**CG2970, CG2970, isoform A, Drosophila melanogaster**

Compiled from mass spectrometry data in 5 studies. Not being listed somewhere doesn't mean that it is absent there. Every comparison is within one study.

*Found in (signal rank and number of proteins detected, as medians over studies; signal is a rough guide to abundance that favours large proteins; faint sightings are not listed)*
  whole body  #230 of 3100 (1 study)
  head  #1700 of 5300 (1 study)
  S2R+ cells  #1800 of 4200 (1 study)

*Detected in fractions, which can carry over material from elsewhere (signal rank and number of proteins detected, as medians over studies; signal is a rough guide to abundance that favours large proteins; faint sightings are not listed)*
  embryo, nucleus  #640 of 3600 (1 study)

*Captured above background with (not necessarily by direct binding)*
  NeutrAvidin pull-downs of biotinylated proteins from fat body of Drosophila melanogaster larvae 0 h after wing imaginal disc ablation; Golgi Mgat2-TurboID vs cytosolic V5-TurboID labeling: 2.2× (n=3)